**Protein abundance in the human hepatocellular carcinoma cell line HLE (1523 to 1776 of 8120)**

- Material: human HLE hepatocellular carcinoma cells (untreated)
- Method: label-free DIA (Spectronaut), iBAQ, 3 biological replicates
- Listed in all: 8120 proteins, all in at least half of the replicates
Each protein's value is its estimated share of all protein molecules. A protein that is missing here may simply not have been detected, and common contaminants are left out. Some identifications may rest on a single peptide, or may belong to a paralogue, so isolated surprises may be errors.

1523. EXOSC1 – Exosome complex component CSL4 [Q9Y3B2]  57 ppm
1524. SMARCA5 – SWI/SNF-related matrix-associated actin-dependent regulator of chromatin subfamily A member 5 [O60264]  57 ppm
1525. MIPEP – Mitochondrial intermediate peptidase [Q99797]  56 ppm
1526. ERP44 – Endoplasmic reticulum resident protein 44 [Q9BS26]  56 ppm
1527. ENY2 – Transcription and mRNA export factor ENY2 [Q9NPA8]  56 ppm
1528. PPP1R7 – Protein phosphatase 1 regulatory subunit 7 [Q15435]  56 ppm
1529. POLR2K – DNA-directed RNA polymerases I, II, and III subunit RPABC4 [P53803]  56 ppm
1530. PDE12 – 2',5'-phosphodiesterase 12 [Q6L8Q7]  56 ppm
1531. PPP1R11 – E3 ubiquitin-protein ligase PPP1R11 [O60927]  56 ppm
1532. UQCR10 – Cytochrome b-c1 complex subunit 9 [Q9UDW1]  56 ppm
1533. NRAS – GTPase NRas [P01111]  56 ppm
1534. POLR2L – DNA-directed RNA polymerases I, II, and III subunit RPABC5 [P62875]  56 ppm
1535. NIP7 – 60S ribosome subunit biogenesis protein NIP7 homolog [Q9Y221]  56 ppm
1536. NDUFS5 – NADH dehydrogenase [ubiquinone] iron-sulfur protein 5 [O43920]  56 ppm
1537. LSM12 – Protein LSM12 [Q3MHD2]  56 ppm
1538. ARPP19 – cAMP-regulated phosphoprotein 19 [P56211]  56 ppm
1539. CAP2 – Adenylyl cyclase-associated protein 2 [P40123]  56 ppm
1540. KPNA3 – Importin subunit alpha-4 [O00505]  56 ppm
1541. SH3BGRL – Adapter SH3BGRL [O75368]  56 ppm
1542. FTSJ3 – pre-rRNA 2'-O-ribose RNA methyltransferase FTSJ3 [Q8IY81]  56 ppm
1543. SCP2 – Sterol carrier protein 2 [P22307]  55 ppm
1544. CTNND1 – Catenin delta-1 [O60716]  55 ppm
1545. MRPL38 – Large ribosomal subunit protein mL38 [Q96DV4]  55 ppm
1546. DCTD – Deoxycytidylate deaminase [P32321]  55 ppm
1547. GADD45GIP1 – Large ribosomal subunit protein mL64 [Q8TAE8]  55 ppm
1548. COPS3 – COP9 signalosome complex subunit 3 [Q9UNS2]  55 ppm
1549. TIMM23 – Mitochondrial import inner membrane translocase subunit Tim23 [O14925]  55 ppm
1550. METTL1 – tRNA (guanine-N(7)-)-methyltransferase [Q9UBP6]  55 ppm
1551. MVD – Diphosphomevalonate decarboxylase [P53602]  55 ppm
1552. NAPG – Gamma-soluble NSF attachment protein [Q99747]  55 ppm
1553. SMN1 – Survival motor neuron protein [Q16637]  55 ppm
1554. NKRF – NF-kappa-B-repressing factor [O15226]  55 ppm
1555. DDX42 – ATP-dependent RNA helicase DDX42 [Q86XP3]  55 ppm
1556. NOLC1 – Nucleolar and coiled-body phosphoprotein 1 [Q14978]  55 ppm
1557. ROBO1 – Roundabout homolog 1 [Q9Y6N7]  55 ppm
1558. CHMP1A – Charged multivesicular body protein 1a [Q9HD42]  55 ppm
1559. LPP – Lipoma-preferred partner [Q93052]  54 ppm
1560. LIN28B – Protein lin-28 homolog B [Q6ZN17]  54 ppm
1561. ECI2 – Enoyl-CoA delta isomerase 2 [O75521]  54 ppm
1562. CELF1 – CUGBP Elav-like family member 1 [Q92879]  54 ppm
1563. TMEM230 – Transmembrane protein 230 [Q96A57]  54 ppm
1564. NSDHL – Sterol-4-alpha-carboxylate 3-dehydrogenase, decarboxylating [Q15738]  54 ppm
1565. NUP37 – Nucleoporin Nup37 [Q8NFH4]  54 ppm
1566. DRG2 – Developmentally-regulated GTP-binding protein 2 [P55039]  54 ppm
1567. THEM6 – Protein THEM6 [Q8WUY1]  54 ppm
1568. KPNA4 – Importin subunit alpha-3 [O00629]  54 ppm
1569. IDH3B – Isocitrate dehydrogenase [NAD] subunit beta, mitochondrial [O43837]  54 ppm
1570. SRP54 – Signal recognition particle subunit SRP54 [P61011]  54 ppm
1571. ZNF593 – Zinc finger protein 593 [O00488]  54 ppm
1572. PLEK – Pleckstrin [P08567]  54 ppm
1573. LBR – Delta(14)-sterol reductase LBR [Q14739]  54 ppm
1574. MRPL53 – Large ribosomal subunit protein mL53 [Q96EL3]  54 ppm
1575. MOB1B – MOB kinase activator 1B [Q7L9L4]  54 ppm
1576. CSTF1 – Cleavage stimulation factor subunit 1 [Q05048]  53 ppm
1577. CZIB – CXXC motif containing zinc binding protein [Q9NWV4]  53 ppm
1578. MAP7D1 – MAP7 domain-containing protein 1 [Q3KQU3]  53 ppm
1579. UCHL5 – Ubiquitin carboxyl-terminal hydrolase isozyme L5 [Q9Y5K5]  53 ppm
1580. MRPS22 – Small ribosomal subunit protein mS22 [P82650]  53 ppm
1581. CFAP20 – Cilia- and flagella-associated protein 20 [Q9Y6A4]  53 ppm
1582. CLUH – Clustered mitochondria protein homolog [O75153]  53 ppm
1583. MRPL16 – Large ribosomal subunit protein uL16m [Q9NX20]  53 ppm
1584. LSM1 – U6 snRNA-associated Sm-like protein LSm1 [O15116]  53 ppm
1585. SVBP – Small vasohibin-binding protein [Q8N300]  53 ppm
1586. ATP6V1B2 – V-type proton ATPase subunit B, brain isoform [P21281]  53 ppm
1587. SPARC – SPARC [P09486]  53 ppm
1588. DNAJB11 – DnaJ homolog subfamily B member 11 [Q9UBS4]  53 ppm
1589. NUP153 – Nuclear pore complex protein Nup153 [P49790]  53 ppm
1590. NCOA5 – Nuclear receptor coactivator 5 [Q9HCD5]  53 ppm
1591. RBBP9 – Serine hydrolase RBBP9 [O75884]  53 ppm
1592. HCFC1 – Host cell factor 1 [P51610]  53 ppm
1593. CBFB – Core-binding factor subunit beta [Q13951]  53 ppm
1594. TRIP10 – Cdc42-interacting protein 4 [Q15642]  53 ppm
1595. PPP5C – Serine/threonine-protein phosphatase 5 [P53041]  53 ppm
1596. SUPT4H1 – Transcription elongation factor SPT4 [P63272]  52 ppm
1597. ATP5MJ – ATP synthase F(0) complex subunit j, mitochondrial [P56378]  52 ppm
1598. TIMM9 – Mitochondrial import inner membrane translocase subunit Tim9 [Q9Y5J7]  52 ppm
1599. WASHC3 – WASH complex subunit 3 [Q9Y3C0]  52 ppm
1600. CHRAC1 – Chromatin accessibility complex protein 1 [Q9NRG0]  52 ppm
1601. ACO1 – Cytoplasmic aconitate hydratase [P21399]  52 ppm
1602. MRPS21 – Small ribosomal subunit protein bS21m [P82921]  52 ppm
1603. FDXR – NADPH:adrenodoxin oxidoreductase, mitochondrial [P22570]  52 ppm
1604. IFI35 – Interferon-induced 35 kDa protein [P80217]  52 ppm
1605. PNN – Pinin [Q9H307]  52 ppm
1606. ZFR – Zinc finger RNA-binding protein [Q96KR1]  52 ppm
1607. ATP5MK – ATP synthase F(0) complex subunit k, mitochondrial [Q96IX5]  52 ppm
1608. DNM2 – Dynamin-2 [P50570]  52 ppm
1609. RPAP3 – RNA polymerase II-associated protein 3 [Q9H6T3]  52 ppm
1610. MCCC2 – Methylcrotonoyl-CoA carboxylase beta chain, mitochondrial [Q9HCC0]  52 ppm
1611. NAE1 – NEDD8-activating enzyme E1 regulatory subunit [Q13564]  52 ppm
1612. IPO9 – Importin-9 [Q96P70]  52 ppm
1613. NDUFS1 – NADH-ubiquinone oxidoreductase 75 kDa subunit, mitochondrial [P28331]  52 ppm
1614. NUMA1 – Nuclear mitotic apparatus protein 1 [Q14980]  52 ppm
1615. GSTK1 – Glutathione S-transferase kappa 1 [Q9Y2Q3]  51 ppm
1616. LRRC20 – Leucine-rich repeat-containing protein 20 [Q8TCA0]  51 ppm
1617. HMGCS1 – Hydroxymethylglutaryl-CoA synthase, cytoplasmic [Q01581]  51 ppm
1618. PRPF6 – Pre-mRNA-processing factor 6 [O94906]  51 ppm
1619. SDCBP – Syntenin-1 [O00560]  51 ppm
1620. NUCB1 – Nucleobindin-1 [Q02818]  51 ppm
1621. PSMG2 – Proteasome assembly chaperone 2 [Q969U7]  51 ppm
1622. COX5A – Cytochrome c oxidase subunit 5A, mitochondrial [P20674]  51 ppm
1623. CCDC50 – Coiled-coil domain-containing protein 50 [Q8IVM0]  51 ppm
1624. PICALM – Phosphatidylinositol-binding clathrin assembly protein [Q13492]  51 ppm
1625. RWDD4 – RWD domain-containing protein 4 [Q6NW29]  51 ppm
1626. SLK – STE20-like serine/threonine-protein kinase [Q9H2G2]  51 ppm
1627. NRDC – Nardilysin [O43847]  51 ppm
1628. MRPS27 – Small ribosomal subunit protein mS27 [Q92552]  51 ppm
1629. DIAPH1 – Protein diaphanous homolog 1 [O60610]  51 ppm
1630. MRFAP1 – MORF4 family-associated protein 1 [Q9Y605]  51 ppm
1631. RAB13 – Ras-related protein Rab-13 [P51153]  51 ppm
1632. NDUFV2 – NADH dehydrogenase [ubiquinone] flavoprotein 2, mitochondrial [P19404]  51 ppm
1633. SEC23A – Protein transport protein Sec23A [Q15436]  51 ppm
1634. SRP19 – Signal recognition particle 19 kDa protein [P09132]  51 ppm
1635. MRPL54 – Large ribosomal subunit protein mL54 [Q6P161]  51 ppm
1636. EPN1 – Epsin-1 [Q9Y6I3]  51 ppm
1637. ATG3 – Ubiquitin-like-conjugating enzyme ATG3 [Q9NT62]  50 ppm
1638. IK – Protein Red [Q13123]  50 ppm
1639. MRPS16 – Small ribosomal subunit protein bS16m [Q9Y3D3]  50 ppm
1640. RSL24D1 – Probable ribosome biogenesis protein RLP24 [Q9UHA3]  50 ppm
1641. AGPS – Alkyldihydroxyacetonephosphate synthase, peroxisomal [O00116]  50 ppm
1642. PWP1 – Periodic tryptophan protein 1 homolog [Q13610]  50 ppm
1643. LONP1 – Lon protease homolog, mitochondrial [P36776]  50 ppm
1644. IDE – Insulin-degrading enzyme [P14735]  50 ppm
1645. KIFBP – KIF-binding protein [Q96EK5]  50 ppm
1646. CDC73 – Parafibromin [Q6P1J9]  50 ppm
1647. PTPA – Serine/threonine-protein phosphatase 2A activator [Q15257]  50 ppm
1648. PPCS – Phosphopantothenate--cysteine ligase [Q9HAB8]  50 ppm
1649. TMEM256 – Transmembrane protein 256 [Q8N2U0]  50 ppm
1650. MRPS18A – Large ribosomal subunit protein mL66 [Q9NVS2]  50 ppm
1651. MESD – LRP chaperone MESD [Q14696]  50 ppm
1652. SLX9 – Ribosome biogenesis protein SLX9 homolog [Q9NSI2]  50 ppm
1653. NIT1 – Deaminated glutathione amidase [Q86X76]  50 ppm
1654. SMARCB1 – SWI/SNF-related matrix-associated actin-dependent regulator of chromatin subfamily B member 1 [Q12824]  50 ppm
1655. FKBP8 – Peptidyl-prolyl cis-trans isomerase FKBP8 [Q14318]  50 ppm
1656. LYPLA2 – Acyl-protein thioesterase 2 [O95372]  50 ppm
1657. SNAP29 – Synaptosomal-associated protein 29 [O95721]  49 ppm
1658. DDX18 – ATP-dependent RNA helicase DDX18 [Q9NVP1]  49 ppm
1659. PRPF31 – U4/U6 small nuclear ribonucleoprotein Prp31 [Q8WWY3]  49 ppm
1660. PNPT1 – Polyribonucleotide nucleotidyltransferase 1, mitochondrial [Q8TCS8]  49 ppm
1661. PRAF2 – PRA1 family protein 2 [O60831]  49 ppm
1662. TPD52 – Tumor protein D52 [P55327]  49 ppm
1663. PPHLN1 – Periphilin-1 [Q8NEY8]  49 ppm
1664. AP3M1 – AP-3 complex subunit mu-1 [Q9Y2T2]  49 ppm
1665. TTC9C – Tetratricopeptide repeat protein 9C [Q8N5M4]  49 ppm
1666. ARFIP1 – Arfaptin-1 [P53367]  49 ppm
1667. SAR1B – Small COPII coat GTPase SAR1B [Q9Y6B6]  49 ppm
1668. AMPD2 – AMP deaminase 2 [Q01433]  49 ppm
1669. GNPNAT1 – Glucosamine 6-phosphate N-acetyltransferase [Q96EK6]  49 ppm
1670. SPDL1 – Protein Spindly [Q96EA4]  49 ppm
1671. PTRHD1 – Putative peptidyl-tRNA hydrolase PTRHD1 [Q6GMV3]  49 ppm
1672. UMPS – Uridine 5'-monophosphate synthase [P11172]  49 ppm
1673. GET4 – Golgi to ER traffic protein 4 homolog [Q7L5D6]  49 ppm
1674. TPR – Nucleoprotein TPR [P12270]  49 ppm
1675. CIRBP – Cold-inducible RNA-binding protein [Q14011]  49 ppm
1676. RNPEP – Aminopeptidase B [Q9H4A4]  49 ppm
1677. ABHD12 – Lysophosphatidylserine lipase ABHD12 [Q8N2K0]  49 ppm
1678. SMAD1 – Mothers against decapentaplegic homolog 1 [Q15797]  49 ppm
1679. ABRAXAS2 – BRISC complex subunit Abraxas 2 [Q15018]  49 ppm
1680. GABARAPL2 – Gamma-aminobutyric acid receptor-associated protein-like 2 [P60520]  49 ppm
1681. RAB11B – Ras-related protein Rab-11B [Q15907]  49 ppm
1682. MRPL50 – Large ribosomal subunit protein mL50 [Q8N5N7]  49 ppm
1683. MRPL18 – Large ribosomal subunit protein uL18m [Q9H0U6]  49 ppm
1684. DAP3 – Small ribosomal subunit protein mS29 [P51398]  49 ppm
1685. SLC25A10 – Mitochondrial dicarboxylate carrier [Q9UBX3]  49 ppm
1686. SMAP1 – Stromal membrane-associated protein 1 [Q8IYB5]  49 ppm
1687. BCAS2 – Pre-mRNA-splicing factor SPF27 [O75934]  49 ppm
1688. DCK – Deoxycytidine kinase [P27707]  49 ppm
1689. RNASEH2C – Ribonuclease H2 subunit C [Q8TDP1]  49 ppm
1690. MAP1B – Microtubule-associated protein 1B [P46821]  48 ppm
1691. DPYSL5 – Dihydropyrimidinase-related protein 5 [Q9BPU6]  48 ppm
1692. TMED5 – Transmembrane emp24 domain-containing protein 5 [Q9Y3A6]  48 ppm
1693. NDUFA12 – NADH dehydrogenase [ubiquinone] 1 alpha subcomplex subunit 12 [Q9UI09]  48 ppm
1694. ACADSB – Short/branched chain specific acyl-CoA dehydrogenase, mitochondrial [P45954]  48 ppm
1695. DCTN4 – Dynactin subunit 4 [Q9UJW0]  48 ppm
1696. TGFBR2 – TGF-beta receptor type-2 [P37173]  48 ppm
1697. IGFBP7 – Insulin-like growth factor-binding protein 7 [Q16270]  48 ppm
1698. SNRPB2 – U2 small nuclear ribonucleoprotein B'' [P08579]  48 ppm
1699. CBX1 – Chromobox protein homolog 1 [P83916]  48 ppm
1700. CCS – Copper chaperone for superoxide dismutase [O14618]  48 ppm
1701. TGFBI – Transforming growth factor-beta-induced protein ig-h3 [Q15582]  48 ppm
1702. DNMT1 – DNA (cytosine-5)-methyltransferase 1 [P26358]  48 ppm
1703. HCCS – Holocytochrome c-type synthase [P53701]  48 ppm
1704. GMPPA – Mannose-1-phosphate guanylyltransferase regulatory subunit alpha [Q96IJ6]  48 ppm
1705. ETHE1 – Persulfide dioxygenase ETHE1, mitochondrial [O95571]  48 ppm
1706. NMES1 – Normal mucosa of esophagus-specific gene 1 protein [Q9C002]  48 ppm
1707. PARD6B – Partitioning defective 6 homolog beta [Q9BYG5]  48 ppm
1708. FIP1L1 – Pre-mRNA 3'-end-processing factor FIP1 [Q6UN15]  48 ppm
1709. LYAR – Cell growth-regulating nucleolar protein [Q9NX58]  48 ppm
1710. KPNA6 – Importin subunit alpha-7 [O60684]  48 ppm
1711. TMEM128 – Transmembrane protein 128 [Q5BJH2]  48 ppm
1712. PIN4 – Peptidyl-prolyl cis-trans isomerase NIMA-interacting 4 [Q9Y237]  48 ppm
1713. TBC1D15 – TBC1 domain family member 15 [Q8TC07]  48 ppm
1714. MOCS2 – Molybdopterin synthase sulfur carrier subunit [O96033]  48 ppm
1715. MYBBP1A – Myb-binding protein 1A [Q9BQG0]  48 ppm
1716. APOO – MICOS complex subunit MIC26 [Q9BUR5]  48 ppm
1717. GNL1 – Guanine nucleotide-binding protein-like 1 [P36915]  48 ppm
1718. TIMM44 – Mitochondrial import inner membrane translocase subunit TIM44 [O43615]  48 ppm
1719. HDDC2 – 5'-deoxynucleotidase HDDC2 [Q7Z4H3]  48 ppm
1720. KIF2A – Kinesin-like protein KIF2A [O00139]  48 ppm
1721. RAP1A – Ras-related protein Rap-1A [P62834]  48 ppm
1722. HK1 – Hexokinase-1 [P19367]  48 ppm
1723. RALA – Ras-related protein Ral-A [P11233]  48 ppm
1724. AIDA – Axin interactor, dorsalization-associated protein [Q96BJ3]  48 ppm
1725. MRPL49 – Large ribosomal subunit protein mL49 [Q13405]  48 ppm
1726. MAGEA6 – Melanoma-associated antigen 6 [P43360]  48 ppm
1727. ENOPH1 – Enolase-phosphatase E1 [Q9UHY7]  47 ppm
1728. PRPF40A – Pre-mRNA-processing factor 40 homolog A [O75400]  47 ppm
1729. STK4 – Serine/threonine-protein kinase 4 [Q13043]  47 ppm
1730. CPOX – Oxygen-dependent coproporphyrinogen-III oxidase, mitochondrial [P36551]  47 ppm
1731. ACBD3 – Golgi resident protein GCP60 [Q9H3P7]  47 ppm
1732. DYNLRB1 – Dynein light chain roadblock-type 1 [Q9NP97]  47 ppm
1733. USP39 – Ubiquitin carboxyl-terminal hydrolase 39 [Q53GS9]  47 ppm
1734. PPP6C – Serine/threonine-protein phosphatase 6 catalytic subunit [O00743]  47 ppm
1735. SMU1 – WD40 repeat-containing protein SMU1 [Q2TAY7]  47 ppm
1736. LANCL1 – Glutathione S-transferase LANCL1 [O43813]  47 ppm
1737. CDC123 – Translation initiation factor eIF2 assembly protein [O75794]  47 ppm
1738. PPP4C – Serine/threonine-protein phosphatase 4 catalytic subunit [P60510]  47 ppm
1739. SKIC8 – Superkiller complex protein 8 [Q9GZS3]  47 ppm
1740. SEC63 – Translocation protein SEC63 homolog [Q9UGP8]  47 ppm
1741. ARL8B – ADP-ribosylation factor-like protein 8B [Q9NVJ2]  47 ppm
1742. RFC3 – Replication factor C subunit 3 [P40938]  47 ppm
1743. TRA2A – Transformer-2 protein homolog alpha [Q13595]  47 ppm
1744. DDI2 – Protein DDI1 homolog 2 [Q5TDH0]  47 ppm
1745. COPS7A – COP9 signalosome complex subunit 7a [Q9UBW8]  47 ppm
1746. PDXK – Pyridoxal kinase [O00764]  47 ppm
1747. WASF2 – Actin-binding protein WASF2 [Q9Y6W5]  47 ppm
1748. ANLN – Anillin [Q9NQW6]  47 ppm
1749. EIF2B1 – Translation initiation factor eIF2B subunit alpha [Q14232]  46 ppm
1750. POLDIP2 – Polymerase delta-interacting protein 2 [Q9Y2S7]  46 ppm
1751. PTPN11 – Tyrosine-protein phosphatase non-receptor type 11 [Q06124]  46 ppm
1752. MAPRE2 – Microtubule-associated protein RP/EB family member 2 [Q15555]  46 ppm
1753. HSP90AB4P – Putative heat shock protein HSP 90-beta 4 [Q58FF6]  46 ppm
1754. GINS3 – DNA replication complex GINS protein PSF3 [Q9BRX5]  46 ppm
1755. GPKOW – G-patch domain and KOW motifs-containing protein [Q92917]  46 ppm
1756. SEC23IP – SEC23-interacting protein [Q9Y6Y8]  46 ppm
1757. CAMK2D – Calcium/calmodulin-dependent protein kinase type II subunit delta [Q13557]  46 ppm
1758. UCHL3 – Ubiquitin carboxyl-terminal hydrolase isozyme L3 [P15374]  46 ppm
1759. PCLAF – PCNA-associated factor [Q15004]  46 ppm
1760. COPG2 – Coatomer subunit gamma-2 [Q9UBF2]  46 ppm
1761. SLC25A1 – Tricarboxylate transport protein, mitochondrial [P53007]  46 ppm
1762. MPST – 3-mercaptopyruvate sulfurtransferase [P25325]  46 ppm
1763. FLII – Protein flightless-1 homolog [Q13045]  46 ppm
1764. NDUFB1 – NADH dehydrogenase [ubiquinone] 1 beta subcomplex subunit 1 [O75438]  46 ppm
1765. MCMBP – Mini-chromosome maintenance complex-binding protein [Q9BTE3]  46 ppm
1766. FERMT2 – Fermitin family homolog 2 [Q96AC1]  46 ppm
1767. CNPY3 – Protein canopy homolog 3 [Q9BT09]  46 ppm
1768. POLR2B – DNA-directed RNA polymerase II subunit RPB2 [P30876]  46 ppm
1769. TOR1AIP1 – Torsin-1A-interacting protein 1 [Q5JTV8]  46 ppm
1770. MRPL4 – Large ribosomal subunit protein uL4m [Q9BYD3]  46 ppm
1771. VMA21 – Vacuolar ATPase assembly integral membrane protein VMA21 [Q3ZAQ7]  46 ppm
1772. NDUFB2 – NADH dehydrogenase [ubiquinone] 1 beta subcomplex subunit 2, mitochondrial [O95178]  46 ppm, detected in 2 of 3
1773. THYN1 – Thymocyte nuclear protein 1 [Q9P016]  46 ppm
1774. MACF1 – Microtubule-actin cross-linking factor 1, isoforms 1/2/3/4/5 [Q9UPN3]  46 ppm
1775. RPS19BP1 – Active regulator of SIRT1 [Q86WX3]  46 ppm
1776. RRP9 – U3 small nucleolar RNA-interacting protein 2 [O43818]  46 ppm